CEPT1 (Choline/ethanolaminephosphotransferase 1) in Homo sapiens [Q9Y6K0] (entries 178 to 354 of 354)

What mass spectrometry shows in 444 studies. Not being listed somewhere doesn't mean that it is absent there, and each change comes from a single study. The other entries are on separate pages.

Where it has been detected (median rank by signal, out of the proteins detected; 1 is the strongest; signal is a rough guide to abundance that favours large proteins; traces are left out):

HFF-1 cells (Homo sapiens with Human betaherpesvirus 5) [rank 3100 of 5100 (1 study)]
OCI-AML2 cells [rank 2900 of 4400 (1 study)]
liver sinusoidal endothelial cells [rank 3600 of 6800 (1 study)]
AMO-1 cells [rank 3200 of 5300 (1 study)]
KYSE-270 cells [rank 4000 of 8300 (1 study)]
SK-MEL-2 cells [rank 3600 of 6600 (1 study)]
low-grade serous ovarian carcinoma cell lines [rank 3300 of 5500 (1 study)]
liver spheroids [rank 3400 of 5900 (1 study)]
293T cells [rank 3900 of 7600 (1 study)]
bone marrow mesenchymal stromal cells [rank 3400 of 5800 (1 study)]
TIG-3 cells [rank 3700 of 6700 (1 study)]
Huh7 cells (Homo sapiens with Severe acute respiratory syndrome coronavirus 2) [rank 3900 of 7600 (1 study)]
mesenchymal stem cells [rank 3200 of 5100 (2 studies, 1800 to 4700)]
SaOS-2 cells [rank 3800 of 7000 (1 study)]
embryonic stem cells [rank 3900 of 7200 (3 studies, 2900 to 6600)]
valve interstitial cells [rank 4000 of 7600 (1 study)]
astrocytes (Homo sapiens with Human immunodeficiency virus 1 with Severe acute respiratory syndrome coronavirus 2) [rank 3400 of 5600 (1 study)]
293T cells (Homo sapiens with Severe acute respiratory syndrome coronavirus 2) [rank 4000 of 7600 (1 study)]
GAMG cells [rank 4000 of 7400 (1 study)]
pancreatic tumor [rank 4100 of 7600 (1 study)]
lentoid bodies [rank 4300 of 8700 (1 study)]
myotubes [rank 3200 of 4800 (1 study)]
pelvis [rank 3400 of 5400 (1 study)]
HPAF-II cells [rank 3300 of 4900 (1 study)]
pleura [rank 3500 of 5500 (1 study)]
tumor pericytes [rank 3500 of 5600 (1 study)]
Ramos cells [rank 3800 of 6600 (1 study)]
Capan-2 cells [rank 3300 of 4900 (1 study)]
astrocytes (Homo sapiens with Severe acute respiratory syndrome coronavirus 2) [rank 3500 of 5600 (1 study)]
SK-N-BE(2) cells (Homo sapiens with Human alphaherpesvirus 3) [rank 3500 of 5600 (1 study)]
pericytes [rank 3800 of 6500 (1 study)]
MOLM-13 cells [rank 4100 of 7600 (2 studies, 4000 to 4300)]
mobilized peripheral blood CD34+ cells [rank 4300 of 8300 (1 study)]
RKO cells [rank 4100 of 7400 (1 study)]
Flp-In 293 cells [rank 4200 of 7700 (1 study)]
LM3 cells [rank 3500 of 5300 (1 study)]
enteroids [rank 3800 of 6300 (1 study)]
LS180 cells [rank 5000 of 11000 (1 study)]
SNU-C5 cells (Homo sapiens with Escherichia coli) [rank 4600 of 9100 (1 study)]
CD4+ CAR-T cells [rank 3500 of 5100 (1 study)]
1321N1 cells [rank 5100 of 11000 (1 study)]
jejunal enteroids [rank 4000 of 6700 (1 study)]
interventricular septum [rank 3600 of 5400 (1 study)]
SNU-C5 cells [rank 4400 of 8000 (1 study)]
CD34+ hematopoietic stem/progenitor cells [rank 4200 of 7000 (1 study)]
SU.86.86 cells [rank 4400 of 7900 (1 study)]
head and neck squamous cell carcinoma tumor [rank 4800 of 9200 (1 study)]
OE33 cells [rank 3700 of 5500 (1 study)]
lung [rank 4600 of 8300 (2 studies, 2500 to 6700)]
Panc 10.05 cells [rank 3800 of 5500 (1 study)]
BT-549 cells [rank 4300 of 7000 (1 study)]
kidney cortex [rank 4000 of 6200 (1 study)]
medulloblastoma [rank 4300 of 7200 (1 study)]
metastatic pancreatic ductal adenocarcinoma tumor [rank 4300 of 7000 (1 study)]
double-positive cells [rank 3900 of 5800 (1 study)]
ovarian tumor [rank 4400 of 7300 (3 studies, 1600 to 5000)]
JeKo-1 cells [rank 3900 of 5500 (1 study)]
peripheral blood leukemia cells [rank 3900 of 5600 (1 study)]
ML-2 cells [rank 4000 of 5800 (1 study)]
A673 cells [rank 4000 of 5900 (2 studies, 3800 to 4200)]
jejunal mucosa [rank 4200 of 6400 (1 study)]
AsPC-1 cells [rank 4300 of 6700 (1 study)]
exocrine pancreas parenchyma [rank 4100 of 5900 (1 study)]
gastric cancer cell lines [rank 4600 of 7500 (1 study)]
BLM cells [rank 4800 of 7700 (1 study)]
pericytes (Homo sapiens with Human immunodeficiency virus 1 with Severe acute respiratory syndrome coronavirus 2) [rank 4400 of 6500 (1 study)]
OECM-1 cells [rank 4600 of 6700 (1 study)]
SW1990 cells [rank 4700 of 7000 (1 study)]
D283 Med cells [rank 5500 of 9600 (1 study)]
iPSC-derived cardiac cells [rank 4700 of 6800 (1 study)]
WM239A cells [rank 4800 of 7100 (1 study)]
NCI-H1975 cells [rank 5300 of 7900 (1 study)]
lymphoma cell lines [rank 6200 of 9100 (1 study)]

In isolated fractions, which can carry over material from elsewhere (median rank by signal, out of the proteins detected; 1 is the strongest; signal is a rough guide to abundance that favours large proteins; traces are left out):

HEK293 cells, polysome fractions 9-10 [rank 220 of 2900 (1 study)]
HEK293 cells, polysome fractions 11-20 [rank 370 of 2300 (1 study)]
HEK293T cells, REEP5-positive ER membrane vesicles [rank 470 of 3700 (1 study)]
brain white matter, myelin [rank 630 of 4600 (1 study)]
T128 cells, cell surface [rank 580 of 2800 (1 study)]
adipocytes, mitochondria [rank 590 of 2000 (1 study)]
lung adenocarcinoma cell lines, membranes [rank 650 of 2200 (1 study)]
U2OS cells, chromatin [rank 930 of 4400 (2 studies, 860 to 1000)]
HEK293F cells, cytosol [rank 770 of 2900 (1 study)]
foreskin fibroblasts, nucleus [rank 980 of 4500 (1 study)]
SK-N-BE(2)-C cells, plasma membrane [rank 1000 of 4900 (1 study)]
foreskin fibroblasts, cytoplasm [rank 1200 of 5900 (1 study)]
NLF cells, plasma membrane [rank 1100 of 4300 (1 study)]
AMO-1 cells, cell surface [rank 1000 of 3400 (1 study)]
NGP cells, plasma membrane [rank 1400 of 5500 (1 study)]
glioblastoma cells, mitochondria-associated membranes [rank 2100 of 7500 (1 study)]

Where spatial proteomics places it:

endoplasmic reticulum [U2OS cells, THP-1 cells, iNeurons, A549 cells]
endoplasmic reticulum, including peroxisome [HCC827 cells, NCI-H322 cells]

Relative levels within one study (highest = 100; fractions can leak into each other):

biliary tract cancer cell lines 100, upper aerodigestive tract cancer cell lines 92, thyroid cancer cells 75, urinary tract cancer cells 67, down to autonomic ganglia cancer cell lines 37
HCC70 cells 100, HCC1937 cells 87, HCC1954 cells 67, MCF7 cells 61, down to BT-549 cells 56
Kupffer cells 100, hepatocytes 88, hepatic stellate cells 21, liver sinusoidal endothelial cells 9
HL-60 cells 100, MOLM-13 cells 51, ML-2 cells 51, ME-1 cells 44, down to RS4;11 cells 20
CCRF-SB cells 100, PEER cells 98, BE-13 cells 96, 380 cells 96, down to MHH-CALL-3 cells 42
KYSE-270 cells 100, SU.86.86 cells 68, TT cells 23, COR-L24 cells 12
SNU-387 cells 100, HuH-6 cells 64, HuH-1 cells 62, Hep3B cells 53, down to HLF cells 17
A431 cells 100, LPS141 cells 71, SK-MEL-2 cells 60, Jurkat cells 55, down to NCI-H2030 cells 13
SNU-387 cells 100, Huh-6 cells 66, HuH-1 cells 63, Hep3B cells 54, down to HLF cells 17
fractions of HEK293T cells: REEP5-positive ER membrane vesicles 100, microsomes 10, whole 6
fractions of MDA-MB-231 cells: large extracellular vesicles 100, blebbisomes 32, motile vesicles 19, small extracellular vesicles 5

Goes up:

adipogenic differentiation (14 days) vs undifferentiated [human bone marrow-derived mesenchymal stromal cells expanded in culture]: 1.9x (n=5)
cortical organoids (BrainPhys medium) vs undifferentiated iPSCs [10-week cortical organoids differentiated from human induced pluripotent stem cells vs human induced pluripotent stem cells (UCLiOO017-A-1 line)]: quantified only in BrainPhys organoid (n=3)
rosiglitazone vs solvent control [adipocytes differentiated in culture from stromal vascular fraction cells of human subcutaneous adipose tissue]: 2.6x (n=7)
hypoxia (1% O2, 1 week) vs normoxia (21% O2) [human HEK293 wild-type cells]: 1.5x (n=3)
MG132 vs DMSO in cysteine-free medium [human HEK293T cells]: 4.2x (n=4)
MLN4924 vs DMSO in cysteine-free medium [human HEK293T cells]: 1.9x (n=4)
Torin2 (24 h) vs DMSO [human HMC3 microglial cells]: 1.6x (n=3)
induced hepatocytes vs iPSCs, both control [induced hepatocytes differentiated from human iPSCs in culture vs human induced pluripotent stem cells]: 2.5x (n=5)
day 17 of differentiation vs day 0 [human induced pluripotent stem cells differentiated into keratinocytes in culture]: 2x (n=5)
compound T (48 h) vs DMSO [human LNCaP cells]: 1.8x (n=3)
PRLX-93936 (500 nM, 10 h) vs DMSO [human PANC-1 pancreatic cancer cells]: 1.7x (n=3)
day 59 duct-like organoids vs day 13 pancreatic progenitors [pancreatic cells differentiated in vitro from human embryonic stem cell line HUES8]: 1.5x (n=3)
retinoic acid in 10% FBS for 6 days vs undifferentiated [human SH-SY5Y neuroblastoma cells]: 3.2x (n=3)
retinoic acid then retinoic acid plus TPA in 10% FBS for 6 days vs undifferentiated [human SH-SY5Y neuroblastoma cells]: 2.6x (n=3)
MVA infection (12 h) vs mock-infected (12 h) [PMA-differentiated human THP-1 macrophages]: 1.3x (n=2)
PMA-differentiated M0 macrophages vs undifferentiated THP-1 monocytes [PMA-differentiated human THP-1 macrophages vs human THP-1 cells]: 2.1x (n=3)
DON vs untreated [human U937 promonocytic cells]: 1.4x (n=3)
DON plus prostratin vs untreated [human U937 promonocytic cells]: 1.5x (n=3)

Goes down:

22Rv1 prostate cancer cells vs benign RWPE-1 cells, both in MEM [human 22Rv1 prostate cancer cells vs human RWPE-1 benign prostate epithelial cells]: 1.9x (n=3)
invasive carcinoma vs FOXJ1-negative epithelium [laser-microdissected epithelial cells from human fallopian tube lesions and high-grade serous carcinoma]: 2.7x (n=6)
5 µM FRB44 vs untreated [patient-derived GNS166 glioma stem cells cultured as adherent neural stem cell cultures]: 1.6x (n=4)
25 µM mitragynine (24 h) vs DMSO vehicle [human HT-29 colorectal adenocarcinoma cells]: 1.9x (n=5)
day 7 of neuronal induction vs undifferentiated iPSCs [human iPSC-derived cells carrying doxycycline-inducible NGN2, cultured feeder-free]: quantified only in iPSC (n=3)
iPSC 201B7 vs parental dermal fibroblasts [human induced pluripotent stem cells 201B7 vs human dermal fibroblasts HDF1388 in culture]: 2.4x (n=3)
day 10 of neuronal differentiation vs undifferentiated iPSCs [human KOLF2.1J iPSCs differentiated into neurons in culture]: 1.8x (n=5)
day 14 of neuronal differentiation vs undifferentiated iPSCs [human KOLF2.1J iPSCs differentiated into neurons in culture]: 1.8x (n=5)
day 21 of neuronal differentiation vs undifferentiated iPSCs [human KOLF2.1J iPSCs differentiated into neurons in culture]: 1.6x (n=5)
day 28 of neuronal differentiation vs undifferentiated iPSCs [human KOLF2.1J iPSCs differentiated into neurons in culture]: 1.5x (n=5)
hepatocellular carcinoma tumor vs adjacent non-tumor tissue [liver tissue from patients with hepatocellular carcinoma]: 1.7x (n=124)
LNCaP prostate cancer cells vs benign RWPE-1 cells, both in MEM [human LNCaP prostate cancer cells vs human RWPE-1 benign prostate epithelial cells]: 2.1x (n=3)
day 15 of differentiation vs day 0, wild type [human LUHMES cells differentiated towards neurons in culture]: 2.5x (n=3)
A-83-01 vs no inhibitor, both with TGFb [human LX2 hepatic stellate cells]: 2.5x (n=3)
PC3 prostate cancer cells vs benign RWPE-1 cells, both in MEM [human PC3 prostate cancer cells vs human RWPE-1 benign prostate epithelial cells]: 1.6x (n=3)
reconditioning with whole blood vs decellularized [tissue-engineered human veins]: 1.5x (n=15)

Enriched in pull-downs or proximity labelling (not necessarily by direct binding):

HA-SARS-CoV-2 NSP6 pull-down vs control pull-down [anti-HA pull-downs from human A549 cells expressing HA-tagged viral proteins]: 5.4x (n=4)
p62 pull-down vs IgG control, untreated cells [anti-p62 immunoprecipitates from human A549 cells vs IgG control immunoprecipitates from human A549 cells]: 3.5x (n=4)
FLAG-PLIN5 pull-down vs FLAG-β-Gal pull-down [anti-FLAG pull-downs from human AC16 cardiomyocytes]: 6.6x (n=3)
FLAG-PLIN5(Δ461-463) pull-down vs FLAG-β-Gal pull-down [anti-FLAG pull-downs from human AC16 cardiomyocytes]: 2.3x (n=3)
RP11-433J24.5 microprotein pull-down vs FLAG control [anti-FLAG pull-downs from human cells expressing FLAG-tagged constructs]: 2.6x (n=3)
x-alk-IAA probe with UV vs DMSO vehicle [neutravidin pull-downs of clicked probe-labeled proteins from human epithelial cancer cells]: 3.2x (n=4)
BirA*-GR pull-down vs BirA* alone, both vehicle-treated [BioID streptavidin pull-downs of BirA*-GR from human Flp-In T-REx 293 cells vs streptavidin pull-downs of BirA* control from human Flp-In T-REx 293 cells]: 6.3x (n=2)
wild-type envelope pull-down vs control pull-down [anti-FLAG pull-downs from human HaCaT keratinocytes expressing FLAG-tagged dengue virus envelope protein]: 8.4x (n=3)
E273T envelope pull-down vs control pull-down [anti-FLAG pull-downs from human HaCaT keratinocytes expressing FLAG-tagged dengue virus envelope protein]: 11x (n=3)
wild-type GCase pull-down vs empty vector control [anti-FLAG pull-downs from human Flp-In T-REx HEK293 cells inducibly expressing V5-FLAG-tagged GCase or empty vector]: quantified only in WT GCase (n=2)
E326K GCase pull-down vs empty vector control [anti-FLAG pull-downs from human Flp-In T-REx HEK293 cells inducibly expressing V5-FLAG-tagged GCase or empty vector]: quantified only in E326K GCase (n=2)
L444P GCase pull-down vs empty vector control [anti-FLAG pull-downs from human Flp-In T-REx HEK293 cells inducibly expressing V5-FLAG-tagged GCase or empty vector]: quantified only in L444P GCase (n=2)
SLC12A6 pull-down vs GFP-SH control pull-down [Strep-Tactin pull-downs from human HEK293 cells with doxycycline-induced tagged protein expression]: 5.1x (n=2)
SLC6A8 wild-type pull-down vs GFP alone [Strep-Tactin pull-downs from human HEK293 Jump-In cells expressing Strep-HA tagged bait]: 8.1x (n=2)
FAM134C homodimer pull-down vs Venus fragments alone [anti-GFP pull-downs from human HEK293T cells transiently expressing split-Venus fragments]: quantified only in FAM134C homodimer (n=3)
FAM134B BiCAP pull-down vs control vector pull-down [anti-GFP BiCAP pull-downs from human HEK293T cells co-expressing V1 and V2 constructs]: 6x (n=3)
ER-tag anti-HA IP vs control-tag IP [human HEK293T cells expressing EMC3-mScarlet epitope-tag constructs]: quantified only in ER IP (n=3)
WEL028 (1 µM, 48 h) probe pull-down vs DMSO vehicle, FES S700C knock-in [WEL028 probe streptavidin pull-downs from human HL-60 cells differentiated towards macrophages with PMA (16 nM, 48 h)]: quantified only in S700C WEL028 (n=3)
E273T envelope pull-down vs control pull-down [anti-FLAG pull-downs from human Huh7 cells expressing FLAG-tagged dengue virus envelope protein]: 9.5x (n=3)
Flag-UBL3 pull-down vs Flag empty vector [anti-FLAG pull-downs from human MDA-MB-231 cells]: 13x (n=3)
Flag-UBL3 pull-down vs Flag-UBL3 C113/114A mutant pull-down [anti-FLAG pull-downs from human MDA-MB-231 cells]: quantified only in Flag-UBL3 (n=3)
673A-MA probe pull-down vs DMSO no-probe control [streptavidin pull-downs from human cells with doxycycline-induced NRAS Q61R expression after 14 days of senescence induction]: 9.8x (n=4)
probe 12 pull-down vs DMSO [streptavidin pull-downs from human RAMOS cells labelled in cells with an alkyne probe]: quantified only in acrylamide probe 12 (n=3)
GFP-LEO1 pull-down vs blocked beads, untreated cells [GFP-Trap pull-downs from human RPE1-hTERT cells expressing GFP-LEO1]: 2.1x (n=4)
HA-FLAG-CCNF pull-down vs HA-FLAG-TBC1D7 pull-down [anti-HA pull-downs from human SH-SY5Y cells stably expressing HA-FLAG-tagged proteins]: quantified only in CCNF bait (n=3)
OB-b3 probe (1 µM) vs null probe (20 µM) [biotin-azide Neutravidin pull-downs of photo-crosslinked probe-labelled proteins from human SJSA-1 cells]: quantified only in OB-b3 probe (n=4)
OP-1 probe (10 µM) vs null probe (20 µM) [biotin-azide Neutravidin pull-downs of photo-crosslinked probe-labelled proteins from human SJSA-1 cells]: quantified only in OP-1 probe (n=4)
PP-2 probe (5 µM) vs null probe (20 µM) [biotin-azide Neutravidin pull-downs of photo-crosslinked probe-labelled proteins from human SJSA-1 cells]: quantified only in PP-2 probe (n=4)
endocytosed biotinylated capture vs control capture, normoxia [streptavidin pull-downs from human U87MG glioma cells]: 11x (n=3)

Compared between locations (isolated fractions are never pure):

blood outgrowth endothelial cells vs umbilical vein endothelial cells, both untreated [Homo sapiens]: 1.7x higher (n=3)
density fraction 4 (endo-lysosomal-enriched EVs) vs fraction 1 (plasma membrane-enriched EVs) [extracellular vesicles isolated by density gradient from postmortem brain tissue of individuals with Alzheimer's disease]: 2.6x higher (n=8)
density fraction 7 (mitochondria-enriched EVs) vs fraction 4 (endo-lysosomal-enriched EVs) [extracellular vesicles isolated by density gradient from postmortem brain tissue of individuals with Alzheimer's disease]: 1.6x higher (n=8)
density fraction 8 vs fraction 1 [extracellular vesicles isolated by density gradient from postmortem brain tissue of individuals with Alzheimer's disease]: 6.3x higher (n=5)
isolated cerebral vessels vs bulk cortical tissue [cortical brain tissue of healthy adult humans]: 3.9x higher (n=4)
nuclear vs cytoplasmic fraction, mock-infected [Homo sapiens foreskin fibroblasts]: 1.5x higher (n=3)
microsomes vs cell lysate [human HEK293T cells expressing cleavable epitope-tagged REEP5]: 1.6x higher (n=3)
hepatic stellate cells vs hepatocytes [Homo sapiens]: 4.1x lower (n=3)
HepG2 cells vs PH5CH hepatocytes [Homo sapiens]: 1.7x higher (n=3)
liver sinusoidal endothelial cells vs hepatocytes [Homo sapiens]: 9.3x lower (n=3)
MoVes vs small EVs [extracellular vesicles from human MDA-MB-231 breast cancer cells]: 3.8x higher (n=3)

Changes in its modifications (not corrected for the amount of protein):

T40 phosphorylation (Q9Y6K0): 10% serum (10 min) vs untreated [human cardiac myocytes (HCM) in culture]: 1.7x lower (n=4)